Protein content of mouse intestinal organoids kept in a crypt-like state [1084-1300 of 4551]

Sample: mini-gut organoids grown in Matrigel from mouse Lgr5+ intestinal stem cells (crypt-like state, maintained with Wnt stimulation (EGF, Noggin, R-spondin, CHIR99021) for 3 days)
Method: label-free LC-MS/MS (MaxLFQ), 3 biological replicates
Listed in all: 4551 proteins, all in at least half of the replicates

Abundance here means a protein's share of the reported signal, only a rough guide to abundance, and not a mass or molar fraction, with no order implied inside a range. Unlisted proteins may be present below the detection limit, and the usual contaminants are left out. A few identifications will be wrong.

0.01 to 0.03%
gene,accession,protein
Aadac,Q99PG0,Arylacetamide deacetylase
Abcf2,Q99LE6,ATP-binding cassette sub-family F member 2
Acss1,Q99NB1,"Acetyl-coenzyme A synthetase 2-like, mitochondrial"
Actl6a,Q9Z2N8,Actin-like protein 6A
Ahcyl1,Q80SW1,S-adenosylhomocysteine hydrolase-like protein 1
Akr1b7,P21300,Aldo-keto reductase family 1 member B7
Anp32e,P97822,Acidic leucine-rich nuclear phosphoprotein 32 family member E
Ap2m1,P84091,AP-2 complex subunit mu
Apool,Q78IK4,MICOS complex subunit Mic27
Asl,Q91YI0,Argininosuccinate lyase
Atl2,Q6PA06,Atlastin-2
Atl3,Q91YH5,Atlastin-3
Atxn2l,Q7TQH0,Ataxin-2-like protein
Blmh,Q8R016,Bleomycin hydrolase
Cbx1,P83917,Chromobox protein homolog 1
Ccar1,Q8CH18,Cell division cycle and apoptosis regulator protein 1
Cd63,P41731,CD63 antigen
Cdv3,Q4VAA2,Protein CDV3
Ces2a,Q8QZR3,Pyrethroid hydrolase Ces2a
Chgb,P16014,Secretogranin-1
Cisd3,B1AR13,"CDGSH iron-sulfur domain-containing protein 3, mitochondrial"
Clpx,Q9JHS4,"ATP-dependent clpX-like chaperone, mitochondrial"
Cltb,Q6IRU5,Clathrin light chain B
Cnn3,Q9DAW9,Calponin-3
Cnot1,Q6ZQ08,CCR4-NOT transcription complex subunit 1
Ctps1,P70698,CTP synthase 1
Ctsz,Q9WUU7,Cathepsin Z
Dbt,P53395,"Lipoamide acyltransferase component of branched-chain alpha-keto acid dehydrogenase complex, mitochondrial"
Dctn2,Q99KJ8,Dynactin subunit 2
Ddx42,Q810A7,ATP-dependent RNA helicase DDX42
Dnajc8,Q6NZB0,DnaJ homolog subfamily C member 8
Dnttip2,Q8R2M2,Deoxynucleotidyltransferase terminal-interacting protein 2
Drg1,P32233,Developmentally-regulated GTP-binding protein 1
Dync1i2,O88487,Cytoplasmic dynein 1 intermediate chain 2
Ech1,O35459,"Delta(3,5)-Delta(2,4)-dienoyl-CoA isomerase, mitochondrial"
Eif3j1/Eif3j2,Q3UGC7,Eukaryotic translation initiation factor 3 subunit J-A
Eif5,P59325,Eukaryotic translation initiation factor 5
Elob,P62869,Elongin-B
Epb41l3,Q9WV92,Band 4.1-like protein 3
Ergic1,Q9DC16,Endoplasmic reticulum-Golgi intermediate compartment protein 1
Fis1,Q9CQ92,Mitochondrial fission 1 protein
G3bp2,P97379,Ras GTPase-activating protein-binding protein 2
Gatd3,Q9D172,"Glutamine amidotransferase-like class 1 domain-containing protein 3, mitochondrial"
Gcc2,Q8CHG3,GRIP and coiled-coil domain-containing protein 2
Gfus,P23591,GDP-L-fucose synthase
Gna11,P21278,Guanine nucleotide-binding protein subunit alpha-11
Gna14,P30677,Guanine nucleotide-binding protein subunit alpha-14
Gnl3,Q8CI11,Guanine nucleotide-binding protein-like 3
Gorasp2,Q99JX3,Golgi reassembly-stacking protein 2
Gpx2,Q9JHC0,Glutathione peroxidase 2
Grhpr,Q91Z53,Glyoxylate reductase/hydroxypyruvate reductase
Gsta3,P30115,Glutathione S-transferase A3
Gusb,P12265,Beta-glucuronidase
H2-K1,P01901,"H-2 class I histocompatibility antigen, K-B alpha chain"
Hacd3,Q8K2C9,Very-long-chain (3R)-3-hydroxyacyl-CoA dehydratase 3
Hmox2,O70252,Heme oxygenase 2
Hspa1b/Hspa1a,P17879,Heat shock 70 kDa protein 1B
Igf2bp3,Q9CPN8,Insulin-like growth factor 2 mRNA-binding protein 3
Igf2r,Q07113,Cation-independent mannose-6-phosphate receptor
Ik,Q9Z1M8,Protein Red
Isyna1,Q9JHU9,Inositol-3-phosphate synthase 1
Itgav,P43406,Integrin alpha-V
Kif3b,Q61771,Kinesin-like protein KIF3B
Lamp1,P11438,Lysosome-associated membrane glycoprotein 1
Lpcat3,Q91V01,Lysophospholipid acyltransferase 5
Lrba,Q9ESE1,Lipopolysaccharide-responsive and beige-like anchor protein
Lrrc47,Q505F5,Leucine-rich repeat-containing protein 47
M6pr,P24668,Cation-dependent mannose-6-phosphate receptor
Mapk1,P63085,Mitogen-activated protein kinase 1
Mccc2,Q3ULD5,"Methylcrotonoyl-CoA carboxylase beta chain, mitochondrial"
Mecr,Q9DCS3,"Enoyl-[acyl-carrier-protein] reductase, mitochondrial"
Mmut,P16332,"Methylmalonyl-CoA mutase, mitochondrial"
Mrps30,Q9D0G0,Large ribosomal subunit protein mL65
Mrps31,Q61733,Small ribosomal subunit protein mS31
Mrps34,Q9JIK9,Small ribosomal subunit protein mS34
Mrps5,Q99N87,Small ribosomal subunit protein uS5m
Mrps9,Q9D7N3,Small ribosomal subunit protein uS9m
Msh2,P43247,DNA mismatch repair protein Msh2
Msh6,P54276,DNA mismatch repair protein Msh6
Muc13,P19467,Mucin-13
Mvd,Q99JF5,Diphosphomevalonate decarboxylase
Mydgf,Q9CPT4,Myeloid-derived growth factor
Myo1b,P46735,Unconventional myosin-Ib
Ndufa13,Q9ERS2,NADH dehydrogenase [ubiquinone] 1 alpha subcomplex subunit 13
Ndufa2,Q9CQ75,NADH dehydrogenase [ubiquinone] 1 alpha subcomplex subunit 2
Ndufb10,Q9DCS9,NADH dehydrogenase [ubiquinone] 1 beta subcomplex subunit 10
Ndufb4,Q9CQC7,NADH dehydrogenase [ubiquinone] 1 beta subcomplex subunit 4
Ndufc2,Q9CQ54,NADH dehydrogenase [ubiquinone] 1 subunit C2
Ndufs7,Q9DC70,"NADH dehydrogenase [ubiquinone] iron-sulfur protein 7, mitochondrial"
Nhp2,Q9CRB2,H/ACA ribonucleoprotein complex subunit 2
Noc3l,Q8VI84,Nucleolar complex protein 3 homolog
Nudt21,Q9CQF3,Cleavage and polyadenylation specificity factor subunit 5
Nup210,Q9QY81,Nuclear pore membrane glycoprotein 210
Nup50,Q9JIH2,Nuclear pore complex protein Nup50
Pabpn1,Q8CCS6,Polyadenylate-binding protein 2
Pafah1b1,P63005,Platelet-activating factor acetylhydrolase IB subunit beta
Pepd,Q11136,Xaa-Pro dipeptidase
Pes1,Q9EQ61,Pescadillo homolog
Pgam5,Q8BX10,"Serine/threonine-protein phosphatase PGAM5, mitochondrial"
Pgls,Q9CQ60,6-phosphogluconolactonase
Pgp,Q8CHP8,Glycerol-3-phosphate phosphatase
Pgrmc2,Q80UU9,Membrane-associated progesterone receptor component 2
Pmpcb,Q9CXT8,Mitochondrial-processing peptidase subunit beta
Pnn,O35691,Pinin
Ppif,Q99KR7,"Peptidyl-prolyl cis-trans isomerase F, mitochondrial"
Ppp1cb,P62141,Serine/threonine-protein phosphatase PP1-beta catalytic subunit
Ppp1cc,P63087,Serine/threonine-protein phosphatase PP1-gamma catalytic subunit
Ppp2r2a,Q6P1F6,Serine/threonine-protein phosphatase 2A 55 kDa regulatory subunit B alpha isoform
Prdm16,A2A935,Histone-lysine N-methyltransferase PRDM16
Prkar2a,P12367,cAMP-dependent protein kinase type II-alpha regulatory subunit
Prrc2c,Q3TLH4,Protein PRRC2C
Psip1,Q99JF8,PC4 and SFRS1-interacting protein
Psmb2,Q9R1P3,Proteasome subunit beta type-2
Psmb3,Q9R1P1,Proteasome subunit beta type-3
Psmd14,O35593,26S proteasome non-ATPase regulatory subunit 14
Purb,O35295,Transcriptional regulator protein Pur-beta
Rab18,P35293,Ras-related protein Rab-18
Rab1b,Q9D1G1,Ras-related protein Rab-1B
Ralb,Q9JIW9,Ras-related protein Ral-B
Ripk3,Q9QZL0,Receptor-interacting serine/threonine-protein kinase 3
Rpa1,Q8VEE4,Replication protein A 70 kDa DNA-binding subunit
Scarb2,O35114,Lysosome membrane protein 2
Sdhc,Q9CZB0,"Succinate dehydrogenase cytochrome b560 subunit, mitochondrial"
Sec13,Q9D1M0,Protein SEC13 homolog
Sec63,Q8VHE0,Translocation protein SEC63 homolog
Selenbp1/Selenbp2,P17563,Methanethiol oxidase
Septin11,Q8C1B7,Septin-11
Septin5,Q9Z2Q6,Septin-5
Slirp,Q9D8T7,"SRA stem-loop-interacting RNA-binding protein, mitochondrial"
Snw1,Q9CSN1,SNW domain-containing protein 1
Snx2,Q9CWK8,Sorting nexin-2
Snx5,Q9D8U8,Sorting nexin-5
Sord,Q64442,Sorbitol dehydrogenase
Sptlc1,O35704,Serine palmitoyltransferase 1
Srprb,P47758,Signal recognition particle receptor subunit beta
Srsf5,O35326,Serine/arginine-rich splicing factor 5
Stt3b,Q3TDQ1,Dolichyl-diphosphooligosaccharide--protein glycosyltransferase subunit STT3B
Supt5h,O55201,Transcription elongation factor SPT5
Surf4,Q64310,Surfeit locus protein 4
Tcerg1,Q8CGF7,Transcription elongation regulator 1
Tes,P47226,Testin
Tmem33,Q9CR67,Transmembrane protein 33
Ube2v1,Q9CZY3,Ubiquitin-conjugating enzyme E2 variant 1
Ubr4,A2AN08,E3 ubiquitin-protein ligase UBR4
Uchl3,Q9JKB1,Ubiquitin carboxyl-terminal hydrolase isozyme L3
Uqcr10,Q8R1I1,Cytochrome b-c1 complex subunit 9
Uqcrh,P99028,"Cytochrome b-c1 complex subunit 6, mitochondrial"
Uso1,Q9Z1Z0,General vesicular transport factor p115
Usp38,Q8BW70,Ubiquitin carboxyl-terminal hydrolase 38
Vps4b,P46467,Vacuolar protein sorting-associated protein 4B
Vrk1,Q80X41,Serine/threonine-protein kinase VRK1
Wdr43,Q6ZQL4,WD repeat-containing protein 43
Yars2,Q8BYL4,"Tyrosine--tRNA ligase, mitochondrial"

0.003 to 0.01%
gene,protein_id,protein_name
Acsl1,P41216,Long-chain-fatty-acid--CoA ligase 1
Ada,P03958,Adenosine deaminase
Add1,Q9QYC0,Alpha-adducin
Adk,P55264,Adenosine kinase
Ap1b1,O35643,AP-1 complex subunit beta-1
Ap1g1,P22892,AP-1 complex subunit gamma-1
Ap3b1,Q9Z1T1,AP-3 complex subunit beta-1
Arl6ip1,Q9JKW0,ADP-ribosylation factor-like protein 6-interacting protein 1
Bax,Q07813,Apoptosis regulator BAX
Cisd2,Q9CQB5,CDGSH iron-sulfur domain-containing protein 2
Copz1,P61924,Coatomer subunit zeta-1
Cpsf2,O35218,Cleavage and polyadenylation specificity factor subunit 2
Cul1,Q9WTX6,Cullin-1
Defa20,Q45VN2,Alpha-defensin 20
Dhfr,P00375,Dihydrofolate reductase
Dnaja3,Q99M87,"DnaJ homolog subfamily A member 3, mitochondrial"
Dock7,Q8R1A4,Dedicator of cytokinesis protein 7
Dynll2,Q9D0M5,"Dynein light chain 2, cytoplasmic"
Ehd1,Q9WVK4,EH domain-containing protein 1
Fabp1,P12710,"Fatty acid-binding protein, liver"
Glrx5,Q80Y14,"Glutaredoxin-related protein 5, mitochondrial"
Got1,P05201,"Aspartate aminotransferase, cytoplasmic"
Gpd1l,Q3ULJ0,Glycerol-3-phosphate dehydrogenase 1-like protein
Hm13,Q9D8V0,Signal peptide peptidase
Hnrnph2,P70333,Heterogeneous nuclear ribonucleoprotein H2
Hsd17b13,Q8VCR2,17-beta-hydroxysteroid dehydrogenase 13
Kpna3,O35344,Importin subunit alpha-4
Luc7l3,Q5SUF2,Luc7-like protein 3
Manf,Q9CXI5,Mesencephalic astrocyte-derived neurotrophic factor
Me2,Q99KE1,"NAD-dependent malic enzyme, mitochondrial"
Mrpl13,Q9D1P0,Large ribosomal subunit protein uL13m
Mrpl45,Q9D0Q7,Large ribosomal subunit protein mL45
Mrps7,Q80X85,Small ribosomal subunit protein uS7m
Ndufa6,Q9CQZ5,NADH dehydrogenase [ubiquinone] 1 alpha subcomplex subunit 6
Ndufs8,Q8K3J1,"NADH dehydrogenase [ubiquinone] iron-sulfur protein 8, mitochondrial"
Nln,Q91YP2,"Neurolysin, mitochondrial"
Nmt1,O70310,Glycylpeptide N-tetradecanoyltransferase 1
Nup133,Q8R0G9,Nuclear pore complex protein Nup133
Pcca,Q91ZA3,"Propionyl-CoA carboxylase alpha chain, mitochondrial"
Pelp1,Q9DBD5,"Proline-, glutamic acid- and leucine-rich protein 1"
Phldb1,Q6PDH0,Pleckstrin homology-like domain family B member 1
Plrg1,Q922V4,Pleiotropic regulator 1
Polr2a,P08775,DNA-directed RNA polymerase II subunit RPB1
Prmt5,Q8CIG8,Protein arginine N-methyltransferase 5
Prpf31,Q8CCF0,U4/U6 small nuclear ribonucleoprotein Prp31
Psme3,P61290,Proteasome activator complex subunit 3
Rer1,Q9CQU3,Protein RER1
Rps27l,Q6ZWY3,Small ribosomal subunit protein eS27-like
Rttn,Q8R4Y8,Rotatin
Sart1,Q9Z315,U4/U6.U5 tri-snRNP-associated protein 1
Sart3,Q9JLI8,"Spliceosome associated factor 3, U4/U6 recycling protein"
Skp1,Q9WTX5,S-phase kinase-associated protein 1
Slc16a1,P53986,Monocarboxylate transporter 1
Snx1,Q9WV80,Sorting nexin-1
Sympk,Q80X82,Symplekin
Tbrg4,Q91YM4,FAST kinase domain-containing protein 4
Timm13,P62075,Mitochondrial import inner membrane translocase subunit Tim13
Tm9sf4,Q8BH24,Transmembrane 9 superfamily member 4
Tsn,Q62348,Translin
Usp7,Q6A4J8,Ubiquitin carboxyl-terminal hydrolase 7
Vamp3,P63024,Vesicle-associated membrane protein 3
Vamp8,O70404,Vesicle-associated membrane protein 8
Vwa8,Q8CC88,von Willebrand factor A domain-containing protein 8
Ybx3,Q9JKB3,Y-box-binding protein 3